Ras homolog family member G (RHOG) in Equus caballus

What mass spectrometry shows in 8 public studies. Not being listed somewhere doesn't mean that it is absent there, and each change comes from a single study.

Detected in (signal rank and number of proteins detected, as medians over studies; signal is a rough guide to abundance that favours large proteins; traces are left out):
* synovial fluid  no. 250 of 670 (1 study)
* myofibroblasts  no. 950 of 3200 (1 study)
* dental pulp  no. 560 of 880 (1 study)
* deep digital flexor tendon  no. 1500 of 3900 (1 study)
* common digital extensor tendon  no. 1500 of 3800 (1 study)
* superficial digital flexor tendon  no. 1800 of 4600 (1 study)
* right ventricle  no. 2200 of 4600 (1 study)
* right atrium  no. 2200 of 4800 (1 study)
* left ventricle  no. 2200 of 4500 (1 study)
* articular cartilage  no. 1900 of 3000 (1 study)
* left atrium  no. 2000 of 3100 (3 studies, 1600 to 2300)